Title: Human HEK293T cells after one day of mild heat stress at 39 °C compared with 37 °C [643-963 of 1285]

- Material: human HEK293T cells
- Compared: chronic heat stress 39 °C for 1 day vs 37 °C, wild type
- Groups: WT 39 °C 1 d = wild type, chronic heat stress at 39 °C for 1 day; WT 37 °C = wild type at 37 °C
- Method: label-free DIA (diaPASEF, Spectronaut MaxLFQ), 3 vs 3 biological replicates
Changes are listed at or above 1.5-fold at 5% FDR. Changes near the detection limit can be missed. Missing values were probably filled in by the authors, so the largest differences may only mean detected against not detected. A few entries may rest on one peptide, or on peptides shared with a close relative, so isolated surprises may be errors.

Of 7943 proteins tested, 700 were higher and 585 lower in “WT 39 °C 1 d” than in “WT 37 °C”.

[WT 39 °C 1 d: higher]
- Acyl-CoA 6-desaturase (FADS2) | 1.8-fold
- Bromodomain-containing protein 1 (BRD1) | 1.8-fold
- Pre-mRNA-splicing factor CWC25 homolog (CWC25) | 1.8-fold
- Menin (MEN1) | 1.8-fold
- Ubiquitin carboxyl-terminal hydrolase 19 (USP19) | 1.8-fold
- Zinc finger protein 24 (ZNF24) | 1.8-fold
- Nuclear mitotic apparatus protein 1 (NUMA1) | 1.8-fold
- LEM domain-containing protein 2 (LEMD2) | 1.8-fold
- Leucine-rich repeat-containing protein 41 (LRRC41) | 1.8-fold
- SLC35A4 upstream open reading frame protein (SLC35A4) | 1.8-fold
- Protein FAM199X (FAM199X) | 1.8-fold
- Transcription initiation factor TFIID subunit 7 (TAF7) | 1.8-fold
- Serine/threonine-protein kinase PLK1 (PLK1) | 1.8-fold
- FUN14 domain-containing protein 2 (FUNDC2) | 1.8-fold
- Importin subunit alpha-1 (KPNA2) | 1.8-fold
- Alpha-tocopherol transfer protein-like (TTPAL) | 1.8-fold
- E3 ubiquitin-protein ligase UHRF1 (UHRF1) | 1.8-fold
- KAT8 regulatory NSL complex subunit 3 (KANSL3) | 1.8-fold
- Inhibitor of growth protein 5 (ING5) | 1.8-fold
- Zinc finger protein 32 (ZNF32) | 1.8-fold
- Protein SON (SON) | 1.8-fold
- Lysine-specific demethylase 5C (KDM5C) | 1.8-fold
- Cell division cycle-associated 7-like protein (CDCA7L) | 1.8-fold
- Protein ENL (MLLT1) | 1.8-fold
- Lon protease homolog 2, peroxisomal (LONP2) | 1.8-fold
- Cell division control protein 6 homolog (CDC6) | 1.8-fold
- Small kinetochore-associated protein (KNSTRN) | 1.8-fold
- Tyrosine-protein phosphatase non-receptor type 14 (PTPN14) | 1.8-fold
- Dehydrogenase/reductase SDR family member 2, mitochondrial (DHRS2) | 1.8-fold
- Protein FAM50B (FAM50B) | 1.8-fold
- Chromosome-associated kinesin KIF4A (KIF4A) | 1.8-fold
- Zinc finger transcription factor Trps1 (TRPS1) | 1.8-fold
- CD59 glycoprotein (CD59) | 1.8-fold
- Protein lin-52 homolog (LIN52) | 1.8-fold
- Protein TASOR 2 (TASOR2) | 1.8-fold
- Twinkle mtDNA helicase (TWNK) | 1.8-fold
- Homeobox protein Nkx-2.5 (NKX2-5) | 1.8-fold
- Epididymis-specific alpha-mannosidase (MAN2B2) | 1.8-fold
- ATPase MORC2 (MORC2) | 1.8-fold
- GTP-binding protein 8 (GTPBP8) | 1.8-fold
- Heparan-sulfate 6-O-sulfotransferase 2 (HS6ST2) | 1.8-fold
- Proton-coupled zinc antiporter SLC30A1 (SLC30A1) | 1.8-fold
- LIM and cysteine-rich domains protein 1 (LMCD1) | 1.8-fold
- Beta-2-microglobulin (B2M) | 1.8-fold
- Heat shock 70 kDa protein 13 (HSPA13) | 1.8-fold
- Peregrin (BRPF1) | 1.8-fold
- Tetratricopeptide repeat protein 38 (TTC38) | 1.8-fold
- Torsin-1A-interacting protein 1 (TOR1AIP1) | 1.8-fold
- HIG1 domain family member 2A, mitochondrial (HIGD2A) | 1.8-fold
- Lysine-specific demethylase PHF2 (PHF2) | 1.8-fold
- Tetraspanin-14 (TSPAN14) | 1.8-fold
- Squalene monooxygenase (SQLE) | 1.8-fold
- Sodium/myo-inositol cotransporter (SLC5A3) | 1.7-fold
- A-kinase anchor protein 11 (AKAP11) | 1.7-fold
- Progranulin (GRN) | 1.7-fold
- Integral membrane protein 2C (ITM2C) | 1.7-fold
- Putative E3 ubiquitin-protein ligase UNKL (UNKL) | 1.7-fold
- Prolyl endopeptidase-like (PREPL) | 1.7-fold
- Actin-related protein 6 (ACTR6) | 1.7-fold
- CASP8-associated protein 2 (CASP8AP2) | 1.7-fold
- LIM domain only protein 7 (LMO7) | 1.7-fold
- Ski oncogene (SKI) | 1.7-fold
- Testin (TES) | 1.7-fold
- Trans-acting T-cell-specific transcription factor GATA-3 (GATA3) | 1.7-fold
- Fibroblast growth factor receptor substrate 2 (FRS2) | 1.7-fold
- Lethal(3)malignant brain tumor-like protein 2 (L3MBTL2) | 1.7-fold
- NPC intracellular cholesterol transporter 2 (NPC2) | 1.7-fold
- Ubiquinol-cytochrome c reductase complex assembly factor 2 (UQCC2) | 1.7-fold
- Protein OS-9 (OS9) | 1.7-fold
- Suppressor of fused homolog (SUFU) | 1.7-fold
- Tripeptidyl-peptidase 1 (TPP1) | 1.7-fold
- Inner nuclear membrane protein Man1 (LEMD3) | 1.7-fold
- Integral membrane protein 2B (ITM2B) | 1.7-fold
- Protein ECT2 (ECT2) | 1.7-fold
- Gap junction gamma-1 protein (GJC1) | 1.7-fold
- Zinc finger protein 865 (ZNF865) | 1.7-fold
- Progesterone-induced-blocking factor 1 (PIBF1) | 1.7-fold
- Zinc finger TRAF-type-containing protein 1 (ZFTRAF1) | 1.7-fold
- Bromodomain adjacent to zinc finger domain protein 2A (BAZ2A) | 1.7-fold
- Homeobox protein SIX2 (SIX2) | 1.7-fold
- Upstream stimulatory factor 1 (USF1) | 1.7-fold
- Zinc finger protein 646 (ZNF646) | 1.7-fold
- SPATS2-like protein (SPATS2L) | 1.7-fold
- Hepatoma-derived growth factor-related protein 3 (HDGFL3) | 1.7-fold
- Protein tweety homolog 3 (TTYH3) | 1.7-fold
- DnaJ homolog subfamily C member 16 (DNAJC16) | 1.7-fold
- NF-kappa-B inhibitor-interacting Ras-like protein 1 (NKIRAS1) | 1.7-fold
- E3 ubiquitin-protein ligase RNF13 (RNF13) | 1.7-fold
- E1A-binding protein p400 (EP400) | 1.7-fold
- Cytochrome c oxidase assembly factor 3 homolog, mitochondrial (COA3) | 1.7-fold
- Glycosyltransferase 8 domain-containing protein 1 (GLT8D1) | 1.7-fold
- VIP36-like protein (LMAN2L) | 1.7-fold
- Transducin-like enhancer protein 4 (TLE4) | 1.7-fold
- Protein capicua homolog (CIC) | 1.7-fold
- Homeobox protein SIX1 (SIX1) | 1.7-fold
- Alpha-1,2-mannosyltransferase ALG9 (ALG9) | 1.7-fold
- Probable RNA polymerase II nuclear localization protein SLC7A6OS (SLC7A6OS) | 1.7-fold
- F-box only protein 11 (FBXO11) | 1.7-fold
- Mitochondrial coenzyme A transporter SLC25A42 (SLC25A42) | 1.7-fold
- STING ER exit protein (STEEP1) | 1.7-fold
- Homeobox protein MSX-2 (MSX2) | 1.7-fold
- Nuclear envelope integral membrane protein 1 (NEMP1) | 1.7-fold
- Mdm2-binding protein (MTBP) | 1.7-fold
- Rho guanine nucleotide exchange factor TIAM1 (TIAM1) | 1.7-fold
- Reticulon-4 receptor-like 2 (RTN4RL2) | 1.7-fold
- Chromobox protein homolog 8 (CBX8) | 1.7-fold
- Zinc finger and BTB domain-containing protein 1 (ZBTB1) | 1.7-fold
- Tripartite motif-containing protein 59 (TRIM59) | 1.7-fold
- Transforming acidic coiled-coil-containing protein 3 (TACC3) | 1.7-fold
- Retinoblastoma-associated protein (RB1) | 1.7-fold
- Protein JTB (JTB) | 1.7-fold
- Akirin-2 (AKIRIN2) | 1.7-fold
- AT-rich interactive domain-containing protein 5B (ARID5B) | 1.7-fold
- Heat shock 70 kDa protein 1A (HSPA1A/HSPA1B) | 1.7-fold
- Lamin-B1 (LMNB1) | 1.7-fold
- Histone acetyltransferase KAT7 (KAT7) | 1.7-fold
- Dual specificity protein kinase CLK4 (CLK4) | 1.7-fold
- Zinc finger protein 189 (ZNF189) | 1.7-fold
- HIG1 domain family member 1A, mitochondrial (HIGD1A) | 1.7-fold
- DNA methyltransferase 1-associated protein 1 (DMAP1) | 1.7-fold
- DBF4-type zinc finger-containing protein 2 (ZDBF2) | 1.7-fold
- Flt3-interacting zinc finger protein 1 (FIZ1) | 1.7-fold
- Protein FAM32A (FAM32A) | 1.7-fold
- Glypican-3 (GPC3) | 1.7-fold
- Sodium-independent sulfate anion transporter (SLC26A11) | 1.7-fold
- ATPase family AAA domain-containing protein 2B (ATAD2B) | 1.7-fold
- Rho GTPase-activating protein 11A (ARHGAP11A) | 1.7-fold
- Paired box protein Pax-6 (PAX6) | 1.7-fold
- Forkhead box protein P4 (FOXP4) | 1.7-fold
- DnaJ homolog subfamily B member 2 (DNAJB2) | 1.7-fold
- Small integral membrane protein 12 (SMIM12) | 1.7-fold
- ATPase PAAT (PAAT) | 1.7-fold
- G patch domain-containing protein 2 (GPATCH2) | 1.7-fold
- ZZ-type zinc finger-containing protein 3 (ZZZ3) | 1.7-fold
- Microspherule protein 1 (MCRS1) | 1.7-fold
- Barrier-to-autointegration factor (BANF1) | 1.7-fold
- Ubiquinol-cytochrome c reductase complex assembly factor 4 (UQCC4) | 1.7-fold
- Protein lin-54 homolog (LIN54) | 1.7-fold
- Calcineurin-binding protein cabin-1 (CABIN1) | 1.7-fold
- SAM and SH3 domain-containing protein 1 (SASH1) | 1.7-fold
- Proliferation marker protein Ki-67 (MKI67) | 1.7-fold
- Charged multivesicular body protein 1b (CHMP1B) | 1.7-fold
- Kinesin-like protein KIF22 (KIF22) | 1.7-fold
- B-cell CLL/lymphoma 7 protein family member A (BCL7A) | 1.7-fold
- Splicing factor ESS-2 homolog (ESS2) | 1.7-fold
- Stearoyl-CoA desaturase (SCD) | 1.7-fold
- Sestrin-2 (SESN2) | 1.7-fold
- DnaJ homolog subfamily B member 6 (DNAJB6) | 1.7-fold
- Core histone macro-H2A.1 (MACROH2A1) | 1.7-fold
- Transcription factor GATA-4 (GATA4) | 1.7-fold
- Transmembrane protein 201 (TMEM201) | 1.7-fold
- Mitochondrial import inner membrane translocase subunit Tim10 B (TIMM10B) | 1.7-fold
- Zinc finger protein Rlf (RLF) | 1.7-fold
- Little elongation complex subunit 2 (ICE2) | 1.7-fold
- SH3KBP1-binding protein 1 (SHKBP1) | 1.7-fold
- RNA-binding protein 4B (RBM4B) | 1.7-fold
- 2-aminoethanethiol dioxygenase (ADO) | 1.6-fold
- UPF0547 protein C16orf87 (C16orf87) | 1.6-fold
- Zinc finger protein 706 (ZNF706) | 1.6-fold
- Interferon regulatory factor 2-binding protein 2 (IRF2BP2) | 1.6-fold
- E3 ubiquitin-protein ligase RNF138 (RNF138) | 1.6-fold

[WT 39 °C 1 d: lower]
- Diphthine methyl ester synthase (DPH5) | 1.7-fold
- AN1-type zinc finger protein 1 (ZFAND1) | 1.7-fold
- Serine/threonine-protein kinase RIO3 (RIOK3) | 1.7-fold
- Molybdopterin synthase catalytic subunit (MOCS2) | 1.7-fold
- G-protein-signaling modulator 1 (GPSM1) | 1.7-fold
- Rap guanine nucleotide exchange factor 1 (RAPGEF1) | 1.7-fold
- La-related protein 1B (LARP1B) | 1.7-fold
- Tubulin epsilon and delta complex protein 2 (TEDC2) | 1.7-fold
- ATP-dependent 6-phosphofructokinase, muscle type (PFKM) | 1.7-fold
- Tubulin polymerization-promoting protein family member 3 (TPPP3) | 1.7-fold
- Protein misato homolog 1 (MSTO1) | 1.7-fold
- Tubulin beta-4A chain (TUBB4A) | 1.7-fold
- Espin-like protein (ESPNL) | 1.7-fold
- Normal mucosa of esophagus-specific gene 1 protein (NMES1) | 1.7-fold
- Signal-induced proliferation-associated protein 1 (SIPA1) | 1.7-fold
- MIF4G domain-containing protein (MIF4GD) | 1.7-fold
- tRNA dimethylallyltransferase (TRIT1) | 1.7-fold
- Phosphatidylinositol 4-kinase type 2-beta (PI4K2B) | 1.7-fold
- Atypical kinase COQ8B, mitochondrial (COQ8B) | 1.7-fold
- Superkiller complex protein 3 (SKIC3) | 1.7-fold
- Tetratricopeptide repeat protein 39C (TTC39C) | 1.7-fold
- DDB1- and CUL4-associated factor 16 (DCAF16) | 1.7-fold
- Ribosome quality control complex subunit TCF25 (TCF25) | 1.7-fold
- Acylamino-acid-releasing enzyme (APEH) | 1.7-fold
- Galactose-1-phosphate uridylyltransferase (GALT) | 1.7-fold
- Fascin (FSCN1) | 1.7-fold
- Kynurenine--oxoglutarate transaminase 3 (KYAT3) | 1.7-fold
- Phosphoglucomutase-like protein 5 (PGM5) | 1.7-fold
- Mitogen-activated protein kinase kinase kinase 6 (MAP3K6) | 1.7-fold
- Eukaryotic translation initiation factor 4 gamma 3 (EIF4G3) | 1.7-fold
- Ribose-phosphate pyrophosphokinase 2 (PRPS2) | 1.7-fold
- Beta-adrenergic receptor kinase 1 (GRK2) | 1.7-fold
- Cytochrome c oxidase assembly protein COX19 (COX19) | 1.7-fold
- Histone PARylation factor 1 (HPF1) | 1.7-fold
- Large ribosomal subunit protein mL65 (MRPS30) | 1.7-fold
- NADPH-dependent diflavin oxidoreductase 1 (NDOR1) | 1.7-fold
- FAD-dependent oxidoreductase domain-containing protein 1 (FOXRED1) | 1.7-fold
- Ras-associated and pleckstrin homology domains-containing protein 1 (RAPH1) | 1.7-fold
- tRNA (uracil-5-)-methyltransferase homolog A (TRMT2A) | 1.7-fold
- Beta-centractin (ACTR1B) | 1.7-fold
- FH1/FH2 domain-containing protein 1 (FHOD1) | 1.7-fold
- R3H domain-containing protein 1 (R3HDM1) | 1.7-fold
- Desmocollin-2 (DSC2) | 1.7-fold
- Putative protein-lysine deacylase ABHD14B (ABHD14B) | 1.7-fold
- Solute carrier family 25 member 32 (SLC25A32) | 1.7-fold
- Epidermal growth factor receptor (EGFR) | 1.7-fold
- ATP-dependent DNA/RNA helicase DHX36 (DHX36) | 1.6-fold
- 3-ketoacyl-CoA thiolase, peroxisomal (ACAA1) | 1.6-fold
- Calponin-2 (CNN2) | 1.6-fold
- Armadillo repeat-containing protein 6 (ARMC6) | 1.6-fold
- Intraflagellar transport protein 46 homolog (IFT46) | 1.6-fold
- Mannose-6-phosphate isomerase (MPI) | 1.6-fold
- CBP80/20-dependent translation initiation factor (CTIF) | 1.6-fold
- Transcription factor Jun (JUN) | 1.6-fold
- FGGY_N domain-containing protein (A0A0B4J2A0) | 1.6-fold
- Pyridoxine-5'-phosphate oxidase (PNPO) | 1.6-fold
- GEM-interacting protein (GMIP) | 1.6-fold
- Protein FAM168A (FAM168A) | 1.6-fold
- tRNA pseudouridine synthase-like 1 (PUSL1) | 1.6-fold
- Peptidylprolyl isomerase (FKBP8) | 1.6-fold
- Fumarylacetoacetase (FAH) | 1.6-fold
- Sacsin (SACS) | 1.6-fold
- Inactive tyrosine-protein kinase 7 (PTK7) | 1.6-fold
- Phosphopantothenoylcysteine decarboxylase (PPCDC) | 1.6-fold
- Tumor protein p73 (TP73) | 1.6-fold
- Gamma-tubulin complex component 5 (TUBGCP5) | 1.6-fold
- D-aminoacyl-tRNA deacylase 2 (DTD2) | 1.6-fold
- Secernin-2 (SCRN2) | 1.6-fold
- Rotatin (RTTN) | 1.6-fold
- DNA repair protein complementing XP-A cells (XPA) | 1.6-fold
- NF-X1-type zinc finger protein NFXL1 (NFXL1) | 1.6-fold
- N-myc downstream-regulated gene 2 protein (NDRG2) | 1.6-fold
- SRC kinase signaling inhibitor 1 (SRCIN1) | 1.6-fold
- Ligand-dependent nuclear receptor corepressor-like protein (LCORL) | 1.6-fold
- MAP kinase-activated protein kinase 3 (MAPKAPK3) | 1.6-fold
- DNA polymerase epsilon subunit 2 (POLE2) | 1.6-fold
- Proton-activated chloride channel (PACC1) | 1.6-fold
- Interferon-related developmental regulator 2 (IFRD2) | 1.6-fold
- Bis(5'-nucleosyl)-tetraphosphatase [asymmetrical] (NUDT2) | 1.6-fold
- ADP-ribosylation factor-like protein 6 (ARL6) | 1.6-fold
- RNA-binding protein with multiple splicing 2 (RBPMS2) | 1.6-fold
- Cyclin-dependent kinase 5 (CDK5) | 1.6-fold
- Protein unc-93 homolog B1 (UNC93B1) | 1.6-fold
- Protein phosphatase 1G (PPM1G) | 1.6-fold
- Peptidyl-prolyl cis-trans isomerase FKBP14 (FKBP14) | 1.6-fold
- Insulin receptor substrate 4 (IRS4) | 1.6-fold
- Cell cycle regulator of non-homologous end joining (CYREN) | 1.6-fold
- Inositol monophosphatase 2 (IMPA2) | 1.6-fold
- Bargin (BARGIN) | 1.6-fold
- Cellular tumor antigen p53 (TP53) | 1.6-fold
- Tubulin epsilon chain (TUBE1) | 1.6-fold
- Pseudouridylate synthase 7 homolog (PUS7) | 1.6-fold
- Cadherin EGF LAG seven-pass G-type receptor 1 (CELSR1) | 1.6-fold
- Zinc finger protein 507 (ZNF507) | 1.6-fold
- Cytosolic carboxypeptidase 1 (AGTPBP1) | 1.6-fold
- Dyslexia-associated protein KIAA0319-like protein (KIAA0319L) | 1.6-fold
- Branched-chain alpha-ketoacid dehydrogenase kinase (BCKDK) | 1.6-fold
- Solute carrier family 12 member 9 (SLC12A9) | 1.6-fold
- Ubiquitin-protein ligase E3C (UBE3C) | 1.6-fold
- Copine-1 (CPNE1) | 1.6-fold
- Rho-related GTP-binding protein RhoB (RHOB) | 1.6-fold
- Proteasome subunit beta type-9 (PSMB9) | 1.6-fold
- F-box/LRR-repeat protein 15 (FBXL15) | 1.6-fold
- Triokinase/FMN cyclase (TKFC) | 1.6-fold
- Palmitoyltransferase ZDHHC13 (ZDHHC13) | 1.6-fold
- Abscission/NoCut checkpoint regulator (ZFYVE19) | 1.6-fold
- eIF5-mimic protein 1 (BZW2) | 1.6-fold
- CTP synthase 1 (CTPS1) | 1.6-fold
- Prolyl 3-hydroxylase 1 (P3H1) | 1.6-fold
- Large ribosomal subunit protein uL30m (MRPL30) | 1.6-fold
- FAST kinase domain-containing protein 1, mitochondrial (FASTKD1) | 1.6-fold
- Drebrin-like protein (DBNL) | 1.6-fold
- Homologous-pairing protein 2 homolog (PSMC3IP) | 1.6-fold
- Cytoplasmic dynein 2 intermediate chain 2 (DYNC2I2) | 1.6-fold
- Small ribosomal subunit protein mS40 (MRPS18B) | 1.6-fold
- Beta-1,4-galactosyltransferase 1 (B4GALT1) | 1.6-fold
- Neuronal calcium sensor 1 (NCS1) | 1.6-fold
- Large ribosomal subunit protein bL33m (MRPL33) | 1.6-fold
- Intron Large complex component GCFC2 (GCFC2) | 1.6-fold
- Agrin (AGRN) | 1.6-fold
- DNA polymerase lambda (POLL) | 1.6-fold
- GDP-L-fucose synthase (GFUS) | 1.6-fold
- Protein FAM118A (FAM118A) | 1.6-fold
- Neurofibromin (NF1) | 1.6-fold
- Glycosylated lysosomal membrane protein (GLMP) | 1.6-fold
- Coiled-coil-helix-coiled-coil-helix domain-containing protein 5 (CHCHD5) | 1.6-fold
- WD repeat-containing protein 13 (WDR13) | 1.6-fold
- Dephospho-CoA kinase domain-containing protein (DCAKD) | 1.6-fold
- Glycine dehydrogenase (decarboxylating), mitochondrial (GLDC) | 1.6-fold
- Adenine DNA glycosylase (MUTYH) | 1.6-fold
- Galectin-3 (LGALS3) | 1.6-fold
- Glycogen [starch] synthase, muscle (GYS1) | 1.6-fold
- Intraflagellar transport protein 140 homolog (IFT140) | 1.6-fold
- 6-pyruvoyl tetrahydrobiopterin synthase (PTS) | 1.6-fold
- Peptidyl-prolyl cis-trans isomerase FKBP1B (FKBP1B) | 1.6-fold
- Serine hydroxymethyltransferase, cytosolic (SHMT1) | 1.6-fold
- Desumoylating isopeptidase 1 (DESI1) | 1.6-fold
- EF-hand domain-containing protein D2 (EFHD2) | 1.6-fold
- 40-kDa huntingtin-associated protein (F8A1) | 1.6-fold
- A-kinase anchor protein 12 (AKAP12) | 1.6-fold
- Lysophospholipid acyltransferase LPCAT4 (LPCAT4) | 1.6-fold
- cDNA FLJ60124, highly similar to Mitochondrial dicarboxylate carrier (B4DLN1) | 1.6-fold
- Trafficking protein particle complex subunit 11 (TRAPPC11) | 1.6-fold
- Plasma alpha-L-fucosidase (FUCA2) | 1.6-fold
- Bifunctional 3'-5' exonuclease/ATP-dependent helicase WRN (WRN) | 1.6-fold
- Midasin (MDN1) | 1.6-fold
- Uroporphyrinogen decarboxylase (UROD) | 1.6-fold
- Axin-1 (AXIN1) | 1.6-fold
- RelA-associated inhibitor (PPP1R13L) | 1.6-fold
- tRNA N(3)-cytidine methyltransferase METTL2B (METTL2B) | 1.6-fold
- Integrin alpha-4 (ITGA4) | 1.6-fold
- Fanconi anemia group A protein (FANCA) | 1.6-fold
- Long-chain fatty acid transport protein 4 (SLC27A4) | 1.6-fold
- Queuine tRNA-ribosyltransferase catalytic subunit 1 (QTRT1) | 1.6-fold
- Nischarin (NISCH) | 1.6-fold
- Sorting nexin-8 (SNX8) | 1.6-fold
- DNA repair and recombination protein RAD54-like (RAD54L) | 1.6-fold
- Sorbitol dehydrogenase (SORD) | 1.6-fold
- Creatine kinase U-type, mitochondrial (CKMT1A) | 1.6-fold
- GDH/6PGL endoplasmic bifunctional protein (H6PD) | 1.6-fold